## RPN10, 26S proteasome non-ATPase regulatory subunit 4 homolog, Oryza sativa

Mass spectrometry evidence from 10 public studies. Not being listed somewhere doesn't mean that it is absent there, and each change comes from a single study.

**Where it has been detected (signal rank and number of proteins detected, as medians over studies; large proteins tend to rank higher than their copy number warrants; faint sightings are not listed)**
  leaf (Oryza sativa with Magnaporthe oryzae); #280 of 2300 (1 study)
  seed; #580 of 6000 (1 study)
  shoot; #660 of 4300 (1 study)
  leaf; #840 of 6800 (6 studies, 220 to 2800)
  shoot (Oryza sativa with Rhizoctonia solani); #670 of 4300 (1 study)
  seedling; #810 of 4200 (1 study)
  cultured cells; #650 of 1900 (1 study)

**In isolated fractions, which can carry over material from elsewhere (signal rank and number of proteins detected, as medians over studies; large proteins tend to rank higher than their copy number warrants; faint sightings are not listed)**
  leaf, plasma membrane; #580 of 2000 (1 study)